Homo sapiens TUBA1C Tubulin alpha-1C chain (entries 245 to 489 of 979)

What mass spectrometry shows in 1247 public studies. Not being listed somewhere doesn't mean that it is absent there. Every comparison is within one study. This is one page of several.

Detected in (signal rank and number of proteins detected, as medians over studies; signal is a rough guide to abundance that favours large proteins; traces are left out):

- monocyte-derived mature dendritic cells (Homo sapiens with Human alphaherpesvirus 2); no. 270 of 3900 (1 study)
- hTERT-BJ-5ta fibroblasts; no. 210 of 2300 (1 study)
- HSC-6 cells; no. 250 of 3200 (1 study)
- soleus muscle; no. 330 of 5800 (1 study)
- HPAF-II cells; no. 270 of 3800 (2 studies, 29 to 510)
- Caki-2 cells; no. 200 of 2100 (2 studies, 180 to 230)
- 1321N1 cells; no. 460 of 11000 (1 study)
- MIA PaCa-2 cells; no. 320 of 5100 (13 studies, middle half 12 to 470)
- bone marrow mesenchymal stromal cells; no. 350 of 5800 (1 study)
- interventricular septum; no. 340 of 5400 (1 study)
- adipose tissue mast cells; no. 250 of 3000 (1 study)
- HMEC-1 cells; no. 270 of 3300 (1 study)
- dermal fibroblasts; no. 360 of 5700 (9 studies, middle half 34 to 540)
- PC-3 cells; no. 340 of 4900 (8 studies, middle half 23 to 1600)
- HepaRG cells; no. 230 of 2200 (2 studies, 210 to 250)
- T cells; no. 300 of 3700 (5 studies, 45 to 1900)
- A549-ACE2 cells (Homo sapiens with Severe acute respiratory syndrome coronavirus 2); no. 360 of 5400 (2 studies, 19 to 710)
- monocyte-derived mature dendritic cells; no. 310 of 3900 (1 study)
- cultured adipocytes; no. 390 of 6000 (1 study)
- coronary artery endothelial cells; no. 310 of 3900 (4 studies, 4 to 1600)
- PANC-1 and stellate cell co-culture; no. 240 of 2200 (1 study)
- MCF-7 cells; no. 330 of 4200 (35 studies, middle half 52 to 1000)
- T24 cells; no. 340 of 4400 (4 studies, 2 to 640)
- lymphoma cell lines; no. 490 of 9100 (1 study)
- palmar fascia; no. 66 of 160 (1 study)
- NCI-H2030 cells; no. 390 of 5600 (2 studies, 130 to 650)
- pancreas; no. 260 of 2600 (4 studies, 35 to 570)
- colorectal adenoma; no. 420 of 6300 (2 studies, 31 to 820)
- iPSC-derived myoblasts; no. 410 of 5700 (1 study)
- A549-ACE2 cells; no. 400 of 5400 (2 studies, 19 to 780)
- monocyte-derived mature dendritic cells (Homo sapiens with Human alphaherpesvirus 1); no. 340 of 3900 (1 study)
- neural stem cells; no. 510 of 8400 (2 studies, 11 to 1000)
- adipose-derived stem cells; no. 310 of 3100 (1 study)
- bile duct; no. 380 of 4600 (1 study)
- NT2-D1 cells; no. 400 of 4800 (1 study)
- HMC3 cells; no. 510 of 8100 (2 studies, 15 to 1000)
- RPTEC/TERT1 cells; no. 330 of 3300 (2 studies, 260 to 400)
- LN-229 cells; no. 310 of 2900 (1 study)
- tooth dentine; no. 64 of 120 (1 study)
- bronchial epithelial cells (Homo sapiens with Severe acute respiratory syndrome coronavirus 2); no. 440 of 5400 (1 study)
- SCaBER cells; no. 440 of 5400 (1 study)
- HEK293T cells; no. 440 of 5300 (42 studies, middle half 94 to 1000)
- WM239A cells; no. 520 of 7200 (1 study)
- bronchial epithelial cells (Homo sapiens with Severe acute respiratory syndrome-related coronavirus); no. 460 of 5400 (1 study)
- Caki-1 cells; no. 290 of 2200 (3 studies, 170 to 910)
- induced neurons; no. 460 of 5400 (4 studies, 2 to 1300)
- Huh7 xenograft tumor (Homo sapiens with Mus musculus); no. 420 of 4400 (1 study)
- MOLT-4 cells; no. 480 of 5600 (2 studies, 26 to 930)
- bronchial epithelial cells; no. 430 of 4600 (2 studies, 420 to 450)
- HT-29 cells; no. 540 of 7100 (6 studies, 11 to 4600)
- feces (microbial community with Homo sapiens); no. 260 of 1600 (1 study)
- heart; no. 360 of 3200 (2 studies, 170 to 560)
- astrocytes; no. 410 of 4000 (3 studies, 240 to 2600)
- synovial fibroblasts; no. 370 of 3200 (2 studies, 210 to 520)
- blastocyst; no. 500 of 5800 (1 study)
- EBC-1 cells; no. 470 of 5000 (2 studies, 9 to 920)
- SW48 cells; no. 380 of 3400 (1 study)
- PL45 cells; no. 330 of 2500 (1 study)
- A549 cells (Homo sapiens with Severe acute respiratory syndrome coronavirus 2); no. 420 of 4100 (4 studies, 37 to 2100)
- Huh7 cells; no. 560 of 6900 (13 studies, middle half 180 to 1200)
- retinal pigment epithelium; no. 570 of 7100 (1 study)
- mesenchymal stem cells; no. 470 of 4800 (4 studies, 210 to 1100)
- OMM2.5 cells; no. 400 of 3400 (1 study)
- RKO cells; no. 500 of 5200 (7 studies, 22 to 1900)
- OCI cells; no. 380 of 2900 (1 study)
- stem cell-derived cerebral organoids; no. 520 of 5600 (1 study)
- epidermis; no. 320 of 2100 (4 studies, 31 to 1300)
- WM-266-4 cells; no. 360 of 2500 (1 study)
- MO3.13 cells; no. 320 of 2000 (3 studies, 260 to 530)
- HT-1080 cells; no. 520 of 5000 (5 studies, 19 to 1100)
- gingival fibroblasts (Homo sapiens with Human alphaherpesvirus 1); no. 520 of 5200 (1 study)
- BT-549 cells; no. 610 of 7000 (3 studies, 38 to 1400)
- naive pluripotent stem cells; no. 480 of 4300 (1 study)
- MCF7-TR cells; no. 260 of 1300 (1 study)
- MM.1S cells; no. 550 of 5600 (6 studies, 5 to 2400)
- bone marrow mesenchymal progenitor cells; no. 440 of 3500 (1 study)
- HPDE cells; no. 370 of 2500 (1 study)
- H1975 cells; no. 410 of 3000 (1 study)
- ALL-SIL cells; no. 440 of 3300 (1 study)
- LS180 cells; no. 800 of 11000 (1 study)
- regulatory T cells; no. 430 of 3100 (1 study)
- skeletal muscle myotubes; no. 450 of 3400 (2 studies, 2 to 910)
- T47D cells; no. 500 of 4200 (8 studies, middle half 5 to 1100)
- A375 cells; no. 610 of 5900 (14 studies, middle half 99 to 1300)
- MDA-MB-468 cells; no. 590 of 5600 (5 studies, 16 to 700)
- HSB-2 cells; no. 460 of 3300 (1 study)
- A2780 cells; no. 680 of 7300 (3 studies, 37 to 3600)
- glioblastoma cells; no. 590 of 5400 (4 studies, 140 to 2400)
- SQ20B cells; no. 450 of 3200 (1 study)
- DLD-1 cells; no. 490 of 3800 (9 studies, middle half 350 to 660)
- prostate; no. 400 of 2500 (2 studies, 40 to 770)
- skin; no. 430 of 2900 (9 studies, middle half 120 to 1300)
- 2102Ep cells; no. 460 of 3200 (1 study)
- pancreatic stellate cells; no. 410 of 2600 (2 studies, 380 to 440)
- aortic endothelial cells; no. 630 of 6100 (2 studies, 20 to 1200)
- A549 cells (Homo sapiens with Influenza B virus); no. 590 of 5300 (1 study)
- HepAD38 cells; no. 540 of 4400 (1 study)
- JSQ-3 cells; no. 470 of 3300 (1 study)
- podocytes; no. 420 of 2700 (2 studies, 4 to 840)
- H226 cells; no. 460 of 3100 (1 study)
- induced pluripotent stem cells; no. 670 of 6700 (18 studies, middle half 110 to 1600)
- foreskin fibroblasts; no. 450 of 3000 (3 studies, 380 to 4900)
- 3D intestinal model (Homo sapiens with Entamoeba histolytica); no. 290 of 1200 (1 study)
- T-REx-293 cells; no. 700 of 7100 (2 studies, 4 to 1400)
- OE33 cells; no. 620 of 5500 (1 study)
- A431/CCKBR cells; no. 500 of 3500 (1 study)
- MDA-MB-231-LM2 cells; no. 630 of 5600 (1 study)
- Hs 578T cells; no. 640 of 5600 (2 studies, 32 to 1200)
- H4 cells; no. 610 of 5100 (1 study)
- skin fibroblasts; no. 570 of 4400 (7 studies, 83 to 1900)
- UM-UC-3 cells; no. 560 of 4100 (2 studies, 10 to 1100)
- MUTZ-3 cells; no. 560 of 4200 (1 study)
- cholangiocytes; no. 760 of 7500 (1 study)
- CFPAC-1 cells; no. 410 of 2200 (2 studies)
- UPMM2 cells; no. 490 of 3000 (1 study)
- iPSC-derived cardiomyocytes; no. 620 of 4700 (6 studies, 29 to 1800)
- MOLM-13 cells; no. 690 of 5800 (3 studies, 580 to 1700)
- SCC-25 cells; no. 520 of 3300 (1 study)
- SUP-T1 cells; no. 470 of 2700 (2 studies, 430 to 510)
- MDA-MB-436 cells; no. 370 of 1600 (1 study)
- placenta barrier model; no. 760 of 7000 (1 study)
- kidney tubulointerstitium; no. 760 of 6800 (1 study)
- HEK293 Flp-In cells; no. 840 of 8400 (1 study)
- SUM159PT cells; no. 680 of 5600 (6 studies, 6 to 1200)
- B-ALL cells; no. 400 of 1800 (1 study)
- Capan-2 cells; no. 460 of 2400 (3 studies, 26 to 610)
- macrophages; no. 560 of 3600 (2 studies, 14 to 1100)
- NCH82 cells; no. 470 of 2600 (1 study)
- HPAC cells; no. 460 of 2400 (3 studies, 16 to 480)
- H1688 cells; no. 440 of 2200 (1 study)
- HaCaT cells; no. 470 of 2500 (9 studies, middle half 220 to 1100)
- A549 cells; no. 740 of 6200 (26 studies, middle half 54 to 1100)
- DKFZ-BT40 cells; no. 710 of 5600 (1 study)
- Flp-In 293 cells; no. 830 of 7700 (1 study)
- wound fluid; no. 260 of 750 (1 study)
- urinary bladder; no. 650 of 4600 (1 study)
- placenta; no. 440 of 2100 (2 studies, 31 to 840)
- Burkitt lymphoma tumor; no. 670 of 4900 (1 study)
- patient-derived glioblastoma cells; no. 620 of 4100 (1 study)
- Hs 766T cells; no. 480 of 2400 (2 studies, 450 to 500)
- Huh1 cells; no. 750 of 5900 (2 studies, 26 to 1500)
- Jurkat cells; no. 740 of 5600 (17 studies, middle half 550 to 1500)
- myotubes; no. 600 of 3700 (2 studies, 490 to 720)
- DKFZ-BT66 cells; no. 760 of 5700 (1 study)
- HEK293 cells; no. 740 of 5400 (41 studies, middle half 140 to 1200)
- 3D intestinal model; no. 330 of 1100 (1 study)
- KARPAS-45 cells; no. 590 of 3400 (1 study)
- HPB-ALL cells; no. 580 of 3200 (1 study)
- heart left ventricle; no. 670 of 4300 (4 studies, 56 to 4800)
- LUHMES cells; no. 700 of 4700 (2 studies, 51 to 1400)
- pancreatic duct-like organoids; no. 740 of 5200 (2 studies, 570 to 910)
- MRC-5 cells; no. 510 of 2400 (2 studies, 11 to 1000)
- LOUCY cells; no. 630 of 3600 (1 study)
- conventional CD4+ T cells; no. 570 of 3000 (1 study)
- cerebral organoids; no. 800 of 5700 (8 studies, middle half 210 to 1800)
- MCF10A cells; no. 790 of 5600 (9 studies, middle half 76 to 1600)
- CD4+ T cells; no. 930 of 7700 (3 studies, 170 to 2100)
- UPMM3 cells; no. 600 of 3200 (1 study)
- cancer cell lines; no. 900 of 6900 (2 studies, 65 to 1700)
- 92-1 cells; no. 590 of 2900 (1 study)
- aqueous humor; no. 380 of 1300 (2 studies, 220 to 550)
- hepatic stellate cells; no. 870 of 6400 (1 study)
- A549-hACE2 cells (Homo sapiens with Severe acute respiratory syndrome coronavirus 2); no. 890 of 6700 (1 study)
- MOLT-16 cells; no. 630 of 3400 (1 study)
- MEG-01 cells; no. 930 of 7300 (2 studies, 14 to 1900)
- RPE1 cells; no. 600 of 3000 (5 studies, 220 to 1400)
- granulosa cells; no. 690 of 4000 (4 studies, 28 to 1800)
- intestinal epithelial cell monolayers; no. 810 of 5500 (1 study)
- platelets; no. 610 of 3100 (7 studies, 52 to 1400)
- NT2 cells; no. 860 of 6100 (2 studies, 610 to 1100)
- CCRF-CEM cells; no. 670 of 3600 (1 study)
- esophagus; no. 510 of 2100 (5 studies, 34 to 1600)
- cardiac organoids; no. 790 of 5000 (2 studies, 14 to 1600)
- cultured cancer cells; no. 1000 of 8300 (1 study)
- WPMY-1 cells; no. 630 of 3100 (1 study)
- HaCaT cells (Homo sapiens with Human alphaherpesvirus 1); no. 860 of 5800 (1 study)
- cultured breast cell line; no. 950 of 6900 (1 study)
- skeletal muscle; no. 560 of 2400 (7 studies, 140 to 1700)
- SCC61 cells; no. 650 of 3300 (1 study)
- THP-1 cells; no. 820 of 5100 (15 studies, middle half 170 to 1200)
- SK-MEL-28 cells; no. 950 of 7000 (2 studies, 480 to 1400)
- enteroids; no. 910 of 6300 (1 study)
- epidermis of skin equivalent; no. 690 of 3700 (1 study)
- colorectal cancer organoids; no. 630 of 3000 (3 studies, 11 to 1800)
- tumor interstitial fluid; no. 550 of 2200 (1 study)
- HK-2 cells; no. 780 of 4600 (2 studies, 64 to 1500)
- blood neutrophils; no. 730 of 4000 (5 studies, 140 to 2500)
- HBEC3-KT cells; no. 790 of 4600 (1 study)
- A549-hACE2 cells; no. 950 of 6700 (1 study)
- A431 cells; no. 770 of 4400 (3 studies, 420 to 1300)
- dental pulp; no. 340 of 870 (1 study)
- CD34+ bone marrow cells; no. 740 of 4100 (1 study)
- HCT116 cells; no. 830 of 5100 (32 studies, middle half 300 to 1400)
- fibroblasts (Homo sapiens with Murine respirovirus); no. 1000 of 7300 (1 study)
- BeWo b30 cells; no. 680 of 3400 (1 study)
- sperm; no. 790 of 4500 (4 studies, 530 to 2300)
- amniotic fluid cells; no. 610 of 2700 (1 study)
- A1847 cells; no. 790 of 4400 (1 study)
- U251 cells; no. 890 of 5400 (3 studies, 790 to 1000)
- fibroblasts; no. 830 of 4700 (5 studies, 730 to 2000)
- U2OS cells; no. 840 of 4800 (18 studies, middle half 260 to 1300)
- U-87 MG cells; no. 1000 of 7400 (3 studies, 4 to 1600)
- menstrual blood-derived mesenchymal stem cells; no. 440 of 1300 (1 study)
- P12-ICHIKAWA cells; no. 710 of 3300 (1 study)
- BxPC-3 cells; no. 660 of 2800 (4 studies, 28 to 960)
- red blood cells; no. 290 of 550 (1 study)
- olfactory neuroepithelial cells; no. 670 of 2900 (1 study)
- GP2d cells; no. 970 of 6200 (1 study)
- myospheres; no. 610 of 2500 (1 study)
- Caco-2 cells; no. 750 of 3600 (6 studies, 130 to 1400)
- MNT-1 cells; no. 960 of 5800 (2 studies, 450 to 1500)
- BT-474 cells; no. 960 of 5800 (4 studies, 790 to 1800)
- SCC13 cells; no. 840 of 4400 (1 study)
- N/TERT-1 keratinocytes; no. 1100 of 6900 (1 study)
- placental villi (Homo sapiens with Zika virus); no. 730 of 3200 (1 study)
- 786-O cells; no. 560 of 1900 (2 studies, 520 to 600)
- alveolar type 2 epithelial cells; no. 660 of 2600 (1 study)
- amnion; no. 610 of 2100 (1 study)
- MD55A3 cells; no. 1200 of 7700 (1 study)
- gingival crevicular fluid; no. 390 of 880 (1 study)
- BEAS-2B cells; no. 660 of 2500 (3 studies, 580 to 680)
- THP-1 cells (Homo sapiens with Semliki Forest virus); no. 940 of 4900 (1 study)
- HFFF-TERT fibroblasts (Homo sapiens with human cytomegalovirus); no. 1000 of 5800 (1 study)
- SUIT-2 cells; no. 640 of 2300 (2 studies, 610 to 660)
- iPSC-derived astrocytes; no. 1100 of 6900 (3 studies, 4 to 3600)
- Huh7 cells (Homo sapiens with Severe acute respiratory syndrome coronavirus 2); no. 1000 of 5900 (2 studies, 41 to 2000)
- cervical squamous cell carcinoma cells; no. 1100 of 6300 (1 study)
- prostate tumor xenograft; no. 520 of 1500 (1 study)
- PSN1 cells; no. 1300 of 8900 (1 study)
- liver sinusoidal endothelial cells; no. 1100 of 6800 (1 study)
- UPMD2 cells; no. 770 of 3200 (1 study)
- blood plasma; no. 360 of 670 (5 studies, 240 to 500)
- HL-60 cells; no. 1000 of 5400 (5 studies, 10 to 2200)
- Ewing sarcoma xenograft tumors (Homo sapiens with Mus musculus); no. 1000 of 5600 (1 study)
- brainstem organoids; no. 770 of 3000 (1 study)
- PEER cells; no. 820 of 3400 (1 study)
- cancer-associated fibroblasts; no. 1200 of 6700 (2 studies, 480 to 1900)
- HFE145 cells; no. 700 of 2400 (1 study)
- brain microvascular endothelial cells; no. 1000 of 4900 (5 studies, 230 to 1100)
- 2-cell embryo; no. 1100 of 6100 (1 study)
- umbilical vein endothelial cells; no. 930 of 4100 (6 studies, 14 to 3700)
- MKN cells; no. 680 of 2200 (1 study)
- subcutaneous adipose tissue; no. 910 of 3900 (1 study)
- RPMI 8226 cells; no. 830 of 3200 (2 studies, 25 to 1600)
- SW1463 cells; no. 1400 of 8600 (1 study)